# Os05g0122800, Os05g0122800 protein in Oryza sativa

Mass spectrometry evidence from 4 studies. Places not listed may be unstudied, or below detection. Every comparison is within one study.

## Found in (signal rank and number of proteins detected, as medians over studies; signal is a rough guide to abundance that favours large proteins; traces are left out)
shoot	no. 1600 of 4300 (1 study)
shoot (Oryza sativa with Rhizoctonia solani)	no. 1600 of 4300 (1 study)
leaf	no. 4200 of 7500 (3 studies, 2200 to 4200)

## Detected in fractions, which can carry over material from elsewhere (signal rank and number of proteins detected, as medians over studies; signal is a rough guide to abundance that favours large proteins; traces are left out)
shoot, extracellular vesicles	no. 210 of 3900 (1 study)
shoot, extracellular vesicles (Oryza sativa with Rhizoctonia solani)	no. 270 of 3300 (1 study)